Title: Glycine max LOC100805957, 60S ribosomal protein L13

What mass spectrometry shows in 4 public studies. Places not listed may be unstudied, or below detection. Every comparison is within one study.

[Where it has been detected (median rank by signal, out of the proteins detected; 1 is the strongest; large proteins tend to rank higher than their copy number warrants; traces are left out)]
radicle [no. 120 of 3100 (1 study)]
alternative protein food [no. 350 of 4300 (1 study)]
leaf [no. 510 of 1400 (2 studies, 500 to 520)]
leaf (Glycine max with Tetranychus urticae) [no. 490 of 840 (1 study)]